== Protein composition of crude Naja ashei (Ashe's spitting cobra) venom ==

Venom milked from two adult Ashe's spitting cobras captured in Kenya was pooled, digested with trypsin and analysed by shotgun LC-MS/MS. Proteins were matched against snake sequences from many species, because few sequences exist for Naja ashei itself. Cobra venoms are typically dominated by three-finger toxins, small disulfide-rich proteins that include membrane-damaging cytotoxins and neurotoxins, and by phospholipases A2.

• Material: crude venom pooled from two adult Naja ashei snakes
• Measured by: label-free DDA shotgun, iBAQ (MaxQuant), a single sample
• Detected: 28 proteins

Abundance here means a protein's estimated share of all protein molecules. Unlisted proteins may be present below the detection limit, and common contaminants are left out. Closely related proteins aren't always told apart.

{"rank": 1, "gene or accession": "P01468", "protein": "Cytotoxin 1", "matched species": "Naja ashei", "share (%)": 22}
{"rank": 2, "gene or accession": "P25517", "protein": "Cytotoxin 5", "matched species": "Naja ashei", "share (%)": 20}
{"rank": 3, "gene or accession": "P86540", "protein": "Cytotoxin 8", "matched species": "Naja ashei", "share (%)": 20}
{"rank": 4, "gene or accession": "P00605", "protein": "Phospholipase A2 'basic'", "matched species": "Naja ashei", "share (%)": 18}
{"rank": 5, "gene or accession": "P01452", "protein": "Cytotoxin 4", "matched species": "Naja ashei", "share (%)": 15}
{"rank": 6, "gene or accession": "P01469", "protein": "Cytotoxin 2", "matched species": "Naja ashei", "share (%)": 1.7}
{"rank": 7, "gene or accession": "P01140", "protein": "Venom nerve growth factor", "matched species": "Naja ashei", "share (%)": 0.81}
{"rank": 8, "gene or accession": "P01399", "protein": "Weak toxin CM-13b", "matched species": "Naja ashei", "share (%)": 0.8}
{"rank": 9, "gene or accession": "P00603", "protein": "Basic phospholipase A2 CM-II", "matched species": "Naja ashei", "share (%)": 0.72}
{"rank": 10, "gene or accession": "P01400", "protein": "Weak toxin S4C11", "matched species": "Naja ashei", "share (%)": 0.25}
{"rank": 11, "gene or accession": "Q10749", "protein": "Snake venom metalloproteinase-disintegrin-like mocarhagin", "matched species": "Naja ashei", "share (%)": 0.14}
{"rank": 12, "gene or accession": "Q9PVK7", "protein": "Zinc metalloproteinase-disintegrin-like cobrin", "matched species": "Naja ashei", "share (%)": 0.13}
{"rank": 13, "gene or accession": "P00986", "protein": "Kunitz-type serine protease inhibitor 2", "matched species": "Naja ashei", "share (%)": 0.091}
{"rank": 14, "gene or accession": "D5LMJ3", "protein": "Zinc metalloproteinase-disintegrin-like atrase-A", "matched species": "Naja ashei", "share (%)": 0.076}
{"rank": 15, "gene or accession": "ENDOD1", "protein": "Endonuclease domain-containing 1 protein", "matched species": "Ophiophagus hannah", "share (%)": 0.067}
{"rank": 16, "gene or accession": "P01431", "protein": "Short neurotoxin 1", "matched species": "Naja ashei", "share (%)": 0.06}
{"rank": 17, "gene or accession": "Gpx3", "protein": "Glutathione peroxidase", "matched species": "Ophiophagus hannah", "share (%)": 0.055}
{"rank": 18, "gene or accession": "A0A2D4P0S5", "protein": "Disintegrin domain-containing protein", "matched species": "Micrurus surinamensis", "share (%)": 0.054}
{"rank": 19, "gene or accession": "P84805", "protein": "Cysteine-rich venom protein kaouthin-1", "matched species": "Naja ashei", "share (%)": 0.04}
{"rank": 20, "gene or accession": "P0DSN1", "protein": "Naniproin", "matched species": "Naja ashei", "share (%)": 0.032}
{"rank": 21, "gene or accession": "D3TTC1", "protein": "Zinc metalloproteinase-disintegrin-like kaouthiagin-like", "matched species": "Naja ashei", "share (%)": 0.031}
{"rank": 22, "gene or accession": "A0A2I4HXH5", "protein": "Snake venom 5'-nucleotidase", "matched species": "Naja ashei", "share (%)": 0.026}
{"rank": 23, "gene or accession": "F2Q6F2", "protein": "Cysteine-rich seceretory protein Dr-CRPK", "matched species": "Daboia russelii", "share (%)": 0.024}
{"rank": 24, "gene or accession": "A8QL58", "protein": "L-amino-acid oxidase", "matched species": "Naja ashei", "share (%)": 0.022}
{"rank": 25, "gene or accession": "A0A2D4LDN5", "protein": "Immunoglobulin subtype domain-containing protein", "matched species": "Micrurus spixii", "share (%)": 0.021}
{"rank": 26, "gene or accession": "Q91132", "protein": "Cobra venom factor", "matched species": "Naja ashei", "share (%)": 0.014}
{"rank": 27, "gene or accession": "A0A2D0TC04", "protein": "Venom phosphodiesterase", "matched species": "Naja ashei", "share (%)": 0.0063}
{"rank": 28, "gene or accession": "F8J2D3", "protein": "Phospholipase-B 81", "matched species": "Drysdalia coronoides", "share (%)": 0.001}

Three-finger cytotoxins and basic phospholipases A2 lead the list. This fits the cytolytic character of spitting cobra venom. Larger enzymes such as metalloproteinases, L-amino-acid oxidase, 5'-nucleotidase, phosphodiesterase and cobra venom factor are present only at low levels, and most names come from homologues in related cobras rather than from Naja ashei sequences.